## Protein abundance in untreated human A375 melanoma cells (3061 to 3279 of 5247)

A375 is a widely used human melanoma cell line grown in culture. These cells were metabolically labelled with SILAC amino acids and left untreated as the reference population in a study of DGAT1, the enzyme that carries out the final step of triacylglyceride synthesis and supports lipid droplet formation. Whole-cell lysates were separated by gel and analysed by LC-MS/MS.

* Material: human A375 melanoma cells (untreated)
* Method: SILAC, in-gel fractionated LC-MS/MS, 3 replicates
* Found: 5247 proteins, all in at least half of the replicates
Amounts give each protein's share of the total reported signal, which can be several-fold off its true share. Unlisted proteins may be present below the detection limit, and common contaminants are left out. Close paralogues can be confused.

3061. TRPV4, Transient receptor potential cation channel subfamily V member 4 | 12 ppm
3062. PRNP, Major prion protein | 12 ppm
3063. PPP2R5E, Serine/threonine-protein phosphatase 2A 56 kDa regulatory subunit epsilon isoform | 12 ppm
3064. GSDME, Gasdermin-E | 12 ppm
3065. C12orf57, Protein C10 | 12 ppm
3066. GALNT7, N-acetylgalactosaminyltransferase 7 | 12 ppm
3067. TAMM41, Phosphatidate cytidylyltransferase, mitochondrial | 12 ppm
3068. SPG7, Mitochondrial inner membrane m-AAA protease component paraplegin | 12 ppm
3069. POLD2, DNA polymerase delta subunit 2 | 12 ppm
3070. MKI67, Proliferation marker protein Ki-67 | 12 ppm
3071. MYADM, Myeloid-associated differentiation marker | 12 ppm
3072. GFM2, Ribosome-releasing factor 2, mitochondrial | 12 ppm
3073. UBE2G2, Ubiquitin-conjugating enzyme E2 G2 | 12 ppm
3074. TRMT1L, tRNA (guanine(27)-N(2))-dimethyltransferase | 12 ppm
3075. DHX38, Pre-mRNA-splicing factor ATP-dependent RNA helicase PRP16 | 12 ppm
3076. EP300, Histone acetyltransferase p300 | 12 ppm
3077. APIP, Methylthioribulose-1-phosphate dehydratase | 12 ppm
3078. CASP3, Caspase-3 | 12 ppm
3079. UPF2, Regulator of nonsense transcripts 2 | 12 ppm
3080. CDK4, Cyclin-dependent kinase 4 | 12 ppm
3081. SELENOK, Selenoprotein K | 12 ppm
3082. TMEM11, Transmembrane protein 11, mitochondrial | 12 ppm
3083. WDR44, WD repeat-containing protein 44 | 12 ppm
3084. PEX3, Peroxisomal biogenesis factor 3 | 12 ppm
3085. STRIP1, Striatin-interacting protein 1 | 12 ppm
3086. RIF1, Telomere-associated protein RIF1 | 12 ppm
3087. C2orf49, Ashwin | 12 ppm
3088. ABCB8, Mitochondrial potassium channel ATP-binding subunit | 12 ppm
3089. NIP7, 60S ribosome subunit biogenesis protein NIP7 homolog | 12 ppm
3090. ZNF638, Zinc finger protein 638 | 12 ppm
3091. DHX57, Putative ATP-dependent RNA helicase DHX57 | 12 ppm
3092. ERGIC2, Endoplasmic reticulum-Golgi intermediate compartment protein 2 | 12 ppm
3093. SLFN5, Schlafen family member 5 | 12 ppm
3094. PKN2, Serine/threonine-protein kinase N2 | 12 ppm
3095. ACTR1B, Beta-centractin | 12 ppm
3096. EIF4G3, Eukaryotic translation initiation factor 4 gamma 3 | 12 ppm
3097. VPS33B, Vacuolar protein sorting-associated protein 33B | 12 ppm
3098. LCMT1, Leucine carboxyl methyltransferase 1 | 12 ppm
3099. MTMR9, Myotubularin-related protein 9 | 12 ppm
3100. ZEB1, Zinc finger E-box-binding homeobox 1 | 12 ppm
3101. PCYT2, Ethanolamine-phosphate cytidylyltransferase | 12 ppm
3102. SMARCD2, SWI/SNF-related matrix-associated actin-dependent regulator of chromatin subfamily D member 2 | 12 ppm
3103. HTRA1, Serine protease HTRA1 | 12 ppm
3104. STAM, Signal transducing adapter molecule 1 | 12 ppm
3105. MAPKAPK2, MAP kinase-activated protein kinase 2 | 12 ppm
3106. BCAR1, Breast cancer anti-estrogen resistance protein 1 | 12 ppm
3107. ZFP91, E3 ubiquitin-protein ligase ZFP91 | 12 ppm
3108. DNASE2, Deoxyribonuclease-2-alpha | 12 ppm
3109. MLH1, DNA mismatch repair protein Mlh1 | 12 ppm
3110. CHMP6, Charged multivesicular body protein 6 | 12 ppm
3111. MCCC1, Methylcrotonoyl-CoA carboxylase subunit alpha, mitochondrial | 12 ppm
3112. RSRC2, Arginine/serine-rich coiled-coil protein 2 | 12 ppm
3113. RPS19BP1, Active regulator of SIRT1 | 12 ppm
3114. ARHGEF18, Rho guanine nucleotide exchange factor 18 | 12 ppm
3115. SARM1, NAD(+) hydrolase SARM1 | 12 ppm
3116. ATRX, Transcriptional regulator ATRX | 12 ppm
3117. MBNL2, Muscleblind-like protein 2 | 12 ppm
3118. BNIP1, Vesicle transport protein SEC20 | 12 ppm
3119. GIT1, ARF GTPase-activating protein GIT1 | 12 ppm
3120. UBE2D2, Ubiquitin-conjugating enzyme E2 D2 | 12 ppm
3121. MED4, Mediator of RNA polymerase II transcription subunit 4 | 12 ppm
3122. ST3GAL4, CMP-N-acetylneuraminate-beta-galactosamide-alpha-2,3-sialyltransferase 4 | 12 ppm
3123. SNW1, SNW domain-containing protein 1 | 12 ppm
3124. CBX1, Chromobox protein homolog 1 | 12 ppm
3125. SH3GLB1, Endophilin-B1 | 12 ppm
3126. RPTOR, Regulatory-associated protein of mTOR | 12 ppm
3127. APP, Amyloid-beta precursor protein | 12 ppm
3128. DBR1, Lariat debranching enzyme | 12 ppm
3129. DCUN1D1, DCN1-like protein 1 | 12 ppm
3130. TRAPPC4, Trafficking protein particle complex subunit 4 | 11 ppm
3131. NUDT16, U8 snoRNA-decapping enzyme | 11 ppm
3132. ANK2, Ankyrin-2 | 11 ppm
3133. RABEP2, Rab GTPase-binding effector protein 2 | 11 ppm
3134. WDR13, WD repeat-containing protein 13 | 11 ppm
3135. NEDD4L, E3 ubiquitin-protein ligase NEDD4-like | 11 ppm
3136. CERT1, Ceramide transfer protein | 11 ppm
3137. ERI1, 3'-5' exoribonuclease 1 | 11 ppm
3138. IWS1, Protein IWS1 homolog | 11 ppm
3139. YIPF6, Protein YIPF6 | 11 ppm
3140. NARS2, Asparaginyl-tRNA synthetase | 11 ppm
3141. TRIP10, Cdc42-interacting protein 4 | 11 ppm
3142. MYLK, Myosin light chain kinase, smooth muscle | 11 ppm
3143. PANK4, 4'-phosphopantetheine phosphatase | 11 ppm
3144. ERCC2, General transcription and DNA repair factor IIH helicase subunit XPD | 11 ppm
3145. BCAT1, Branched-chain-amino-acid aminotransferase, cytosolic | 11 ppm
3146. COX6B1, Cytochrome c oxidase subunit 6B1 | 11 ppm
3147. DHRS7B, Dehydrogenase/reductase SDR family member 7B | 11 ppm
3148. CBX5, Chromobox protein homolog 5 | 11 ppm
3149. MRPS11, Small ribosomal subunit protein uS11m | 11 ppm
3150. LYRM7, Complex III assembly factor LYRM7 | 11 ppm
3151. RCOR1, REST corepressor 1 | 11 ppm
3152. VKORC1L1, Vitamin K epoxide reductase complex subunit 1-like protein 1 | 11 ppm
3153. C5orf22, UPF0489 protein C5orf22 | 11 ppm
3154. ADPGK, ADP-dependent glucokinase | 11 ppm
3155. DNAJB6, DnaJ homolog subfamily B member 6 | 11 ppm
3156. GGPS1, Geranylgeranyl pyrophosphate synthase | 11 ppm
3157. PLGRKT, Plasminogen receptor (KT) | 11 ppm
3158. ARL2BP, ADP-ribosylation factor-like protein 2-binding protein | 11 ppm
3159. GINS3, DNA replication complex GINS protein PSF3 | 11 ppm
3160. OSGEP, tRNA N6-adenosine threonylcarbamoyltransferase | 11 ppm
3161. NDUFAF1, Complex I intermediate-associated protein 30, mitochondrial | 11 ppm
3162. SNRPC, U1 small nuclear ribonucleoprotein C | 11 ppm
3163. MED17, Mediator of RNA polymerase II transcription subunit 17 | 11 ppm
3164. TMF1, TATA element modulatory factor | 11 ppm
3165. ATE1, Arginyl-tRNA--protein transferase 1 | 11 ppm
3166. ZC3H11A, Zinc finger CCCH domain-containing protein 11A | 11 ppm
3167. PDF, Peptide deformylase, mitochondrial | 11 ppm
3168. RBFOX2, RNA binding protein fox-1 homolog 2 | 11 ppm
3169. MRPL57, Large ribosomal subunit protein mL63 | 11 ppm
3170. SDAD1, Protein SDA1 homolog | 11 ppm
3171. DDR2, Discoidin domain-containing receptor 2 | 11 ppm
3172. MRPL2, Large ribosomal subunit protein uL2m | 11 ppm
3173. XPO6, Exportin-6 | 11 ppm
3174. PNPLA2, Patatin-like phospholipase domain-containing protein 2 | 11 ppm
3175. CWC22, Pre-mRNA-splicing factor CWC22 homolog | 11 ppm
3176. RAB27A, Ras-related protein Rab-27A | 11 ppm
3177. RDH14, Retinol dehydrogenase 14 | 11 ppm
3178. TM9SF1, Transmembrane 9 superfamily member 1 | 11 ppm
3179. JAGN1, Protein jagunal homolog 1 | 11 ppm
3180. MRPL54, Large ribosomal subunit protein mL54 | 11 ppm
3181. IFIT5, Interferon-induced protein with tetratricopeptide repeats 5 | 11 ppm
3182. TSEN15, tRNA-splicing endonuclease subunit Sen15 | 11 ppm
3183. FUT8, Alpha-(1,6)-fucosyltransferase | 11 ppm
3184. TRAF2, TNF receptor-associated factor 2 | 11 ppm
3185. S100A3, Protein S100-A3 | 11 ppm
3186. OXSM, 3-oxoacyl-[acyl-carrier-protein] synthase, mitochondrial | 11 ppm
3187. METTL16, RNA N(6)-adenosine-methyltransferase METTL16 | 11 ppm
3188. CDC23, Cell division cycle protein 23 homolog | 11 ppm
3189. EXOC1, Exocyst complex component 1 | 11 ppm
3190. RDH13, Retinol dehydrogenase 13 | 11 ppm
3191. MGLL, Monoglyceride lipase | 11 ppm
3192. VPS33A, Vacuolar protein sorting-associated protein 33A | 11 ppm
3193. HS1BP3, HCLS1-binding protein 3 | 11 ppm
3194. NT5DC3, 5'-nucleotidase domain-containing protein 3 | 11 ppm
3195. USP34, Ubiquitin carboxyl-terminal hydrolase 34 | 11 ppm
3196. SLC12A4, Solute carrier family 12 member 4 | 11 ppm
3197. MRRF, Ribosome-recycling factor, mitochondrial | 11 ppm
3198. EGFR, Epidermal growth factor receptor | 11 ppm
3199. MRPL55, Large ribosomal subunit protein mL55 | 11 ppm
3200. GOLT1B, Vesicle transport protein GOT1B | 11 ppm
3201. CGGBP1, CGG triplet repeat-binding protein 1 | 11 ppm
3202. GAK, Cyclin-G-associated kinase | 11 ppm
3203. PDCD2L, Programmed cell death protein 2-like | 11 ppm
3204. RAB8B, Ras-related protein Rab-8B | 11 ppm
3205. TRMT61A, tRNA (adenine(58)-N(1))-methyltransferase catalytic subunit TRMT61A | 11 ppm
3206. AGFG1, Arf-GAP domain and FG repeat-containing protein 1 | 11 ppm
3207. GTF2A2, Transcription initiation factor IIA subunit 2 | 11 ppm
3208. PRCP, Lysosomal Pro-X carboxypeptidase | 11 ppm
3209. KLC4, Kinesin light chain 4 | 11 ppm
3210. IFI35, Interferon-induced 35 kDa protein | 11 ppm
3211. IFT25, Intraflagellar transport protein 25 homolog | 11 ppm
3212. RHOT1, Mitochondrial Rho GTPase 1 | 11 ppm
3213. CAPN7, Calpain-7 | 11 ppm
3214. DIDO1, Death-inducer obliterator 1 | 11 ppm
3215. HSDL1, Inactive hydroxysteroid dehydrogenase-like protein 1 | 11 ppm
3216. GEMIN6, Gem-associated protein 6 | 11 ppm
3217. CD70, CD70 antigen | 11 ppm
3218. DPH5, Diphthine methyl ester synthase | 11 ppm
3219. IRF2BPL, Probable E3 ubiquitin-protein ligase IRF2BPL | 11 ppm
3220. STX10, Syntaxin-10 | 11 ppm
3221. ANKHD1, Ankyrin repeat and KH domain-containing protein 1 | 11 ppm
3222. CTU2, Cytoplasmic tRNA 2-thiolation protein 2 | 11 ppm
3223. SLC4A1AP, Kanadaptin | 11 ppm
3224. HSD17B7, 3-keto-steroid reductase/17-beta-hydroxysteroid dehydrogenase 7 | 11 ppm
3225. FABP7, Fatty acid-binding protein, brain | 11 ppm
3226. EXOC5, Exocyst complex component 5 | 11 ppm
3227. EXOSC5, Exosome complex component RRP46 | 11 ppm
3228. GOLGA2, Golgin subfamily A member 2 | 10 ppm
3229. CCZ1/CCZ1B, Vacuolar fusion protein CCZ1 homolog | 10 ppm
3230. OSBPL9, Oxysterol-binding protein-related protein 9 | 10 ppm
3231. GTF2B, Transcription initiation factor IIB | 10 ppm
3232. SPECC1L, Cytospin-A | 10 ppm
3233. CDK7, Cyclin-dependent kinase 7 | 10 ppm
3234. JUNB, Transcription factor JunB | 10 ppm
3235. ATP5PF, ATP synthase peripheral stalk subunit F6, mitochondrial | 10 ppm
3236. SPC24, Kinetochore protein Spc24 | 10 ppm
3237. ZNF593, Zinc finger protein 593 | 10 ppm
3238. PTP4A2, Protein tyrosine phosphatase type IVA 2 | 10 ppm
3239. RASA1, Ras GTPase-activating protein 1 | 10 ppm
3240. CAV1, Caveolin-1 | 10 ppm
3241. WASH3P/WASH2P/WASH6P/…, Putative WAS protein family homolog 3 | 10 ppm
3242. SAMD9, Sterile alpha motif domain-containing protein 9 | 10 ppm
3243. TBC1D23, TBC1 domain family member 23 | 10 ppm
3244. TRIP4, Activating signal cointegrator 1 | 10 ppm
3245. TRAPPC5, Trafficking protein particle complex subunit 5 | 10 ppm
3246. SYNJ2, Synaptojanin-2 | 10 ppm
3247. CREB1, Cyclic AMP-responsive element-binding protein 1 | 10 ppm
3248. CASP7, Caspase-7 | 10 ppm
3249. ERMP1, Endoplasmic reticulum metallopeptidase 1 | 10 ppm
3250. MFAP1, Microfibrillar-associated protein 1 | 10 ppm
3251. CTDP1, RNA polymerase II subunit A C-terminal domain phosphatase | 10 ppm
3252. BCAP29, B-cell receptor-associated protein 29 | 10 ppm
3253. HMGCS1, Hydroxymethylglutaryl-CoA synthase, cytoplasmic | 10 ppm
3254. SEC24B, Protein transport protein Sec24B | 10 ppm
3255. AKT1, RAC-alpha serine/threonine-protein kinase | 10 ppm
3256. KIF14, Kinesin-like protein KIF14 | 10 ppm
3257. CKB, Creatine kinase B-type | 10 ppm
3258. GAMT, Guanidinoacetate N-methyltransferase | 10 ppm
3259. ANAPC1, Anaphase-promoting complex subunit 1 | 10 ppm
3260. PPP4R3B, Serine/threonine-protein phosphatase 4 regulatory subunit 3B | 10 ppm
3261. NCBP2, Nuclear cap-binding protein subunit 2 | 10 ppm
3262. ACP6, Lysophosphatidic acid phosphatase type 6 | 10 ppm
3263. MAP2K6, Dual specificity mitogen-activated protein kinase kinase 6 | 10 ppm
3264. RAP1A, Ras-related protein Rap-1A | 10 ppm
3265. SCYL2, SCY1-like protein 2 | 10 ppm
3266. TUBB8, Tubulin beta-8 chain | 10 ppm
3267. YIPF4, Protein YIPF4 | 10 ppm
3268. THOC3, THO complex subunit 3 | 10 ppm
3269. MKKS, Alternative protein MKKS | 10 ppm
3270. WDR48, WD repeat-containing protein 48 | 10 ppm
3271. SNX4, Sorting nexin-4 | 10 ppm
3272. WDR4, tRNA (guanine-N(7)-)-methyltransferase non-catalytic subunit WDR4 | 10 ppm
3273. ADD3, Gamma-adducin | 10 ppm
3274. IPO13, Importin-13 | 10 ppm
3275. ARAP3, Arf-GAP with Rho-GAP domain, ANK repeat and PH domain-containing protein 3 | 10 ppm
3276. TFIP11, Tuftelin-interacting protein 11 | 10 ppm
3277. FASTKD5, FAST kinase domain-containing protein 5, mitochondrial | 10 ppm
3278. RAB23, Ras-related protein Rab-23 | 10 ppm
3279. AFG2A, ATPase family gene 2 protein homolog A | 10 ppm